Title: HPA3 D-amino-acid N-acetyltransferase HPA3, Saccharomyces cerevisiae

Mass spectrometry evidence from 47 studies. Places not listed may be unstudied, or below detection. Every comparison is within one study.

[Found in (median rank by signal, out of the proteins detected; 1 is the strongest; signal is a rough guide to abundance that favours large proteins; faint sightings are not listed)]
- cultured cells | no. 1700 of 3500 (46 studies, middle half 1200 to 2000)

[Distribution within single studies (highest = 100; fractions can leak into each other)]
- fractions of cultured cells: cytosol 100, 78,000 g pellet 81, 24,000 g pellet 49, 12,000 g pellet 37, down to 1,000 g pellet 28

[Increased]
- wild-type Saccharomyces cerevisiae cells grown in SCD medium | rpn4 deletion vs wild type, both untreated | 1.6x (n=4)
- clarified lysate of Saccharomyces cerevisiae BY4742 cells from log-phase culture | desiccated and rehydrated soluble fraction vs total lysate | 1.8x (n=3)
- Saccharomyces cerevisiae cells | ethanol vs glucose as carbon source, wild type | 1.9x (n=4)
- whole cells of Saccharomyces cerevisiae strain BY4741 | oleate vs glucose as carbon source | 1.9x (n=4)

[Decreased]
- glucose-limited chemostat cultures of Saccharomyces cerevisiae CEN.PK113-7D | two-compartment scale-down system with glucose gradients vs single well-mixed chemostat | 1.5x (n=18)